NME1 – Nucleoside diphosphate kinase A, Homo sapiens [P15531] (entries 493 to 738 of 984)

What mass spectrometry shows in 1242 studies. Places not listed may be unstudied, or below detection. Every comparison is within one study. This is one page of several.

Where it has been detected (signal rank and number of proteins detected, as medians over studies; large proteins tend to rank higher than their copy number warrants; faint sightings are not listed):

• amniotic fluid cells; #700 of 2200 (2 studies, 480 to 920)
• visceral adipose tissue; #660 of 1900 (2 studies, 600 to 720)
• bile; #680 of 2000 (2 studies, 570 to 790)
• ovary; #910 of 3600 (2 studies, 410 to 1400)
• 1BR3-hTERT cells; #1300 of 7400 (1 study)
• tubulointerstitium; #550 of 1300 (1 study)
• internal thoracic artery endothelial cells; #850 of 3000 (1 study)
• lymph node; #700 of 2000 (1 study)
• monocytes (Homo sapiens with Zika virus); #840 of 2800 (1 study)
• myoblasts; #810 of 2700 (2 studies, 350 to 1300)
• liver spheroids; #1200 of 5900 (1 study)
• myocardium; #840 of 2800 (1 study)
• CD8+ CAR-T cells; #1300 of 6400 (1 study)
• circulating osteoprogenitor cells; #850 of 2900 (1 study)
• BT12 cells; #770 of 2400 (1 study)
• adipose-derived stem cells; #890 of 3100 (1 study)
• KG-1a cells; #1200 of 6000 (1 study)
• lymphoblastoid cells; #970 of 3600 (2 studies, 380 to 1600)
• differentiated SH-SY5Y cells; #590 of 1300 (1 study)
• chronic lymphocytic leukemia cells; #1000 of 4000 (2 studies, 730 to 1300)
• dermal microvascular endothelial cells; #1300 of 6700 (2 studies, 1200 to 1400)
• OMM2.3 cells; #940 of 3300 (1 study)
• gingival crevicular fluid (Homo sapiens with microbial community); #820 of 2500 (1 study)
• pancreas; #940 of 3300 (2 studies, 30 to 1900)
• bronchial epithelial cells; #1000 of 3700 (1 study)
• dermal interstitial fluid; #600 of 1300 (1 study)
• liver sinusoidal endothelial cells; #1400 of 6800 (1 study)
• intestinal epithelial cell monolayers; #1300 of 5500 (1 study)
• iPSC-derived neurons; #1400 of 6800 (6 studies, 430 to 2300)
• melanoma; #1500 of 7400 (2 studies, 41 to 2900)
• primary hepatocytes; #1200 of 4900 (3 studies, 530 to 1500)
• heart left ventricle; #1300 of 5600 (2 studies, 500 to 2100)
• femoral artery; #1000 of 3600 (1 study)
• iPSC-derived cardioids; #1200 of 4600 (1 study)
• blood plasma; #560 of 1000 (2 studies, 540 to 580)
• differentiated neurons; #1000 of 3200 (1 study)
• WPMY-1 cells; #980 of 3100 (1 study)
• aqueous humor; #500 of 780 (3 studies, 320 to 520)
• skin; #1000 of 3200 (10 studies, middle half 470 to 1400)
• DKFZ-BT66 cells; #1400 of 5700 (1 study)
• synovial membrane; #1500 of 7000 (1 study)
• ventricular zone; #930 of 2600 (1 study)
• brain microvascular endothelial cells; #1200 of 4500 (4 studies, 380 to 1600)
• ML-2 cells; #1400 of 5800 (1 study)
• upper respiratory tract swabs (Homo sapiens with Severe acute respiratory syndrome coronavirus 2); #640 of 1200 (1 study)
• monocyte-derived mature dendritic cells (Homo sapiens with Human alphaherpesvirus 1); #1200 of 3900 (1 study)
• monocyte-derived mature dendritic cells (Homo sapiens with Human alphaherpesvirus 2); #1200 of 3900 (1 study)
• Huh7 cells (Homo sapiens with MERS coronavirus); #1500 of 6900 (1 study)
• MD55A3 cells; #1600 of 7700 (1 study)
• Patu-T cells; #980 of 2800 (1 study)
• cerebrospinal fluid; #680 of 1300 (2 studies, 500 to 870)
• sonicate fluid; #990 of 2700 (1 study)
• skeletal muscle; #870 of 2100 (11 studies, middle half 650 to 1200)
• HK-2 cells; #1300 of 4600 (2 studies, 510 to 2100)
• iPSC-derived neural cells; #1700 of 8300 (1 study)
• epiretinal membrane; #650 of 1200 (1 study)
• pleura; #1400 of 5500 (1 study)
• colon; #1300 of 4400 (5 studies, 260 to 1500)
• prefrontal cortex; #770 of 1500 (2 studies, 520 to 1000)
• monocyte-derived mature dendritic cells; #1200 of 3900 (1 study)
• hepatocytes; #1200 of 3800 (6 studies, 520 to 2000)
• heart; #1100 of 3100 (4 studies, 190 to 2500)
• hepatic stellate cells; #1600 of 6400 (1 study)
• ileum; #1200 of 3500 (1 study)
• HUVEC-CS cells; #1500 of 5900 (1 study)
• lung tumor; #1500 of 5700 (4 studies, 500 to 2700)
• HLE-B3 cells; #1400 of 4600 (1 study)
• monocytes; #1100 of 2900 (4 studies, 320 to 1700)
• DAOY cells; #1600 of 5900 (2 studies, 270 to 2900)
• right atrial appendage; #1300 of 3900 (1 study)
• pancreatic stroma; #920 of 2000 (1 study)
• SUIT-2 cells; #940 of 2100 (1 study)
• hippocampus; #1300 of 4100 (2 studies, 280 to 2400)
• HCC38 cells; #650 of 960 (1 study)
• SCC-25 cells; #1200 of 3300 (1 study)
• soleus muscle; #1300 of 3600 (1 study)
• blood; #1200 of 3400 (1 study)
• Hs 766T cells; #990 of 2100 (1 study)
• dermis; #930 of 1800 (2 studies, 360 to 1500)
• embryonic stem cells; #1800 of 6900 (3 studies, 360 to 5100)
• peripheral blood mononuclear cells; #1400 of 3700 (2 studies, 340 to 2400)
• myoblasts (Homo sapiens with Zika virus); #1300 of 3300 (1 study)
• exocrine pancreas parenchyma; #1100 of 2500 (1 study)
• SF188 cells; #1200 of 2800 (1 study)
• enteroids; #1800 of 6300 (1 study)
• WI-38 cells; #1100 of 2500 (1 study)
• 3D intestinal model (Homo sapiens with Entamoeba histolytica); #800 of 1200 (1 study)
• KM12L4a cells; #1700 of 5600 (1 study)
• GP2d cells; #1800 of 6200 (1 study)
• lymph node perfusate; #880 of 1500 (1 study)
• skin tumor; #1900 of 6500 (1 study)
• brainstem organoids; #1300 of 3000 (1 study)
• SaOS-2 cells; #1700 of 5400 (2 studies, 1100 to 2400)
• right ventricle myocardium; #1200 of 2600 (1 study)
• cartilage chondrocytes; #1300 of 3100 (1 study)
• cortical plate; #1200 of 2600 (1 study)
• carotid atherosclerotic plaque; #980 of 1600 (1 study)
• neutrophils; #1300 of 2800 (3 studies, 890 to 1300)
• CD4+CCR6+ T cells; #1700 of 5000 (1 study)
• iPSC-derived astrocytes (Homo sapiens with JC polyomavirus); #2100 of 7600 (1 study)
• valve interstitial cells; #2200 of 7600 (1 study)
• MOLT-4 cells; #1800 of 5000 (1 study)
• colon mucosa; #1400 of 3300 (3 studies, 770 to 2200)
• Tig120 fibroblasts; #1500 of 3500 (1 study)
• breast; #1300 of 2600 (3 studies, 1100 to 2200)
• oocytes; #1100 of 1900 (1 study)
• dental plaque (microbial community with Homo sapiens); #1300 of 2500 (1 study)
• luminal progenitor cells; #2000 of 5800 (1 study)
• kidney cortex; #2100 of 6200 (1 study)
• placenta barrier model; #2200 of 7000 (1 study)
• left ventricle myocardium; #1400 of 2700 (2 studies)
• pancreatic duct-like organoids; #1900 of 5200 (2 studies, 520 to 3300)
• ovarian carcinoma; #1800 of 4400 (1 study)
• keratinocytes; #1800 of 4200 (3 studies, 610 to 2200)
• ReN-derived astrocytes; #1300 of 2300 (1 study)
• ARPE-19 cells; #2200 of 6600 (2 studies, 57 to 4400)
• pancreatic islets; #1900 of 4700 (3 studies, 270 to 3000)
• NT2-D1 cells; #2000 of 5000 (1 study)
• RD cells (Homo sapiens with Enterovirus A71); #1500 of 2600 (1 study)
• HBLAK cells; #1400 of 2400 (1 study)
• HCCLM3 cells; #2300 of 5800 (1 study)
• metastatic pancreatic ductal adenocarcinoma tumor; #2500 of 7000 (1 study)
• breast cell lines; #1400 of 2300 (1 study)
• 92-1 cells; #1600 of 2900 (1 study)
• 3D bone model; #1800 of 3300 (1 study)
• cultured breast cell line; #2600 of 6900 (1 study)
• CD34+ bone marrow cells; #2000 of 4100 (1 study)
• BJ-5ta cells; #2500 of 6400 (1 study)
• cortical neurons; #1500 of 2200 (1 study)
• adrenal medulla; #1600 of 2400 (1 study)
• lentoid bodies; #3000 of 8700 (1 study)
• UPMM2 cells; #1700 of 3000 (1 study)
• lung adenocarcinoma cells; #2700 of 7100 (2 studies, 1900 to 3500)
• MRC-5 cells; #2200 of 4700 (2 studies, 300 to 4100)
• pancreatic neuroendocrine neoplasm; #2700 of 7000 (1 study)
• craniopharyngioma; #1900 of 3600 (1 study)
• kidney tubulointerstitium; #2700 of 6800 (1 study)
• left ventricle; #2600 of 6100 (2 studies, 2200 to 2900)
• placental villi; #1900 of 3200 (1 study)
• N/TERT-1 keratinocytes; #2700 of 6900 (1 study)
• regulatory T cells; #1800 of 3100 (1 study)
• SCC13 cells; #2200 of 4400 (1 study)
• placental villi (Homo sapiens with Zika virus); #1900 of 3200 (1 study)
• motor cortex; #1900 of 3000 (1 study)
• H9 embryonic stem cells; #2300 of 4600 (1 study)
• nasal mucosa; #2200 of 4000 (1 study)
• right atrium; #2500 of 5200 (2 studies, 1900 to 3200)
• organotypic epidermis; #2900 of 6700 (1 study)
• peripheral blood leukemia cells; #2700 of 5600 (2 studies, 2400 to 2900)
• HFF cells infected with parasites (Toxoplasma gondii with Homo sapiens); #2300 of 4000 (1 study)
• conventional CD4+ T cells; #2000 of 3000 (1 study)
• UPMM3 cells; #2100 of 3200 (1 study)
• induced hepatocytes; #2900 of 5900 (1 study)
• BT-549 cells; #3200 of 7200 (2 studies, 1300 to 5100)
• feces (microbial community with Homo sapiens); #2100 of 3000 (1 study)
• NCI-H1650 cells; #2200 of 3300 (1 study)
• OKF6/TERT1 cells; #2600 of 4100 (1 study)
• peripheral blood AML blasts; #3100 of 5500 (1 study)
• cancer cell lines; #3500 of 6900 (2 studies, 3000 to 3900)
• A549 cells (Homo sapiens with Simian adenovirus Y25 with Severe acute respiratory syndrome coronavirus 2); #3400 of 6400 (1 study)
• Hs 578T cells; #3300 of 5800 (1 study)
• left atrium; #3200 of 5300 (1 study)
• kidney tubular epithelial cells; #4300 of 9200 (1 study)
• U251 cells; #3400 of 5700 (2 studies, 1300 to 5500)
• HaCaT cells (Homo sapiens with Human alphaherpesvirus 1); #3600 of 5800 (1 study)
• MRC-5 cells (Homo sapiens with Simian adenovirus Y25 with Severe acute respiratory syndrome coronavirus 2); #4000 of 5900 (1 study)
• cervical squamous cell carcinoma cells; #4200 of 6300 (1 study)
• embryoid bodies; #5200 of 9500 (1 study)
• fibroblasts (Homo sapiens with human cytomegalovirus); #4400 of 6600 (1 study)
• GSC456 glioblastoma stem cells; #4600 of 7000 (1 study)
• NALM-6 cells; #5400 of 8100 (1 study)
• BT-20 cells; #5600 of 8100 (1 study)

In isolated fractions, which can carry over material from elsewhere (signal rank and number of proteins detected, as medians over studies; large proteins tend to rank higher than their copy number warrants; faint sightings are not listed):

• IMR-90 cells, soluble fraction; #1 of 7100 (1 study)
• BLaER1 cells, chromatin; #23 of 4800 (1 study)
• MCF7 cells, cytosol; #10 of 810 (1 study)
• HEK293 cells, cytosol; #21 of 3500 (1 study)
• neuroblastoma xenograft, plasma membrane; #24 of 4300 (1 study)
• breast cancer cell lines, culture medium; #19 of 1500 (1 study)
• BEAS-2B cells, cytoplasm; #32 of 3800 (1 study)
• THP-1 cells, culture medium; #24 of 2000 (1 study)
• retina, lysis buffer extract; #38 of 4400 (1 study)
• tumoroids, culture medium; #19 of 760 (1 study)
• RKO cells, culture medium; #34 of 2200 (1 study)
• spinal cord, synaptoneurosomes; #65 of 5500 (1 study)
• HD-MB03 cells, nucleus; #43 of 2200 (1 study)
• THP-1 macrophages, culture medium; #34 of 1100 (2 studies, 27 to 40)
• HUVEC, extracellular vesicles (Homo sapiens with Zika virus); #29 of 660 (1 study)
• MIA PaCa-2 cells, soluble fraction; #51 of 2000 (1 study)
• NCI-H2081 cells, culture medium; #44 of 1400 (1 study)
• hippocampus, lysis buffer extract; #77 of 4300 (1 study)
• retina, RIPA buffer extract; #80 of 4600 (1 study)
• PC-3 cells, extracellular vesicles; #74 of 3600 (1 study)
• LAPC-4 cells, extracellular vesicles; #120 of 5600 (1 study)
• A549 cells, late endosomes (Homo sapiens with Influenza A virus); #170 of 7200 (1 study)
• NB-19 cells, culture medium; #58 of 750 (1 study)
• Kelly cells, culture medium; #60 of 690 (1 study)
• HEK293 cells, soluble fraction; #160 of 4300 (1 study)
• A549 cells, early endosomes (Homo sapiens with Influenza A virus); #200 of 7400 (1 study)
• brain white matter, myelin; #160 of 4600 (1 study)
• pancreatic ductal adenocarcinoma cells, secretome; #140 of 3100 (1 study)
• HCT116 cells, cytoplasm; #130 of 3000 (2 studies, 120 to 140)
• HCA2 fibroblasts, cytosol; #46 of 300 (1 study)
• BJ fibroblasts, protein aggregates; #110 of 1500 (1 study)
• MDS-L cells, nucleus; #140 of 2400 (1 study)
• HEK293T cells, culture medium; #110 of 1600 (1 study)
• K562 cells, NP-40-soluble fraction; #210 of 5400 (1 study)
• DiFi cells, supermeres; #96 of 1100 (2 studies, 84 to 110)
• frontal cortex, aggregate-depleted supernatant; #120 of 1500 (1 study)
• Brodmann area 39 cortex, sarkosyl-insoluble fraction; #110 of 1200 (1 study)
• MCF7 cells, nucleus; #97 of 980 (1 study)
• OVCAR-8 cells, cell surface; #110 of 1300 (1 study)
• MCF-7 cells, extracellular vesicles; #140 of 2000 (3 studies, 77 to 260)
• HEK293 cells, extracellular vesicles; #92 of 770 (1 study)
• AGS cells, extracellular vesicles (Homo sapiens with Helicobacter pylori); #130 of 1600 (1 study)
• adipocytes, culture medium; #130 of 1600 (1 study)
• hippocampus, RIPA buffer extract; #220 of 4200 (1 study)
• apoptotic bodies, extracellular vesicles; #160 of 2200 (1 study)
• HEK293F cells, cytoplasm; #270 of 5700 (1 study)
• MCF-7 cells, culture medium; #85 of 580 (1 study)
• U937 cells, culture medium; #180 of 2100 (1 study)
• iPSC-derived cardiomyocytes, culture medium; #150 of 1500 (1 study)
• NBL-S cells, plasma membrane; #270 of 4800 (1 study)
• IMR-5 cells, plasma membrane; #260 of 4500 (1 study)
• HEK293T cells, microsomes; #310 of 6400 (1 study)
• myotubes, culture medium; #200 of 2500 (1 study)
• bronchial epithelial cells, mucus; #260 of 4000 (1 study)
• DOK cells, migrasomes; #200 of 2300 (1 study)
• pancreatic cancer cell lines, culture medium; #170 of 1800 (1 study)
• H69AR cells, membranes; #120 of 830 (1 study)
• MCF10A cells, extracellular vesicles; #140 of 1000 (1 study)
• A549 cells, culture medium; #230 of 2900 (2 studies, 140 to 310)
• AGS cells, extracellular vesicles; #160 of 1400 (1 study)
• A549 cells, cytosol (Homo sapiens with Influenza A virus); #66 of 240 (1 study)
• A549 cells, cytosol; #66 of 240 (1 study)
• myeloma plasma cells, cell surface; #190 of 2000 (1 study)
• nasal epithelial cells, mucus; #270 of 4000 (1 study)
• mesenchymal stromal cells, extracellular vesicles; #200 of 2200 (1 study)
• HCC4018 cells, culture medium; #170 of 1500 (1 study)
• SH-SY5Y cells, plasma membrane; #320 of 4600 (1 study)
• NGP cells, plasma membrane; #340 of 5500 (1 study)
• HCT116 cells, extracellular vesicles; #120 of 630 (1 study)
• HS-5 cells, culture medium; #210 of 1900 (1 study)
• colorectal cancer organoids, culture medium; #290 of 3700 (1 study)
• MDA-MB-231 cells, extracellular vesicles; #180 of 1300 (2 studies, 160 to 190)
• U2OS cells, mitochondria-enriched membranes; #300 of 3900 (1 study)
• liver, RIPA-soluble fraction; #230 of 2200 (1 study)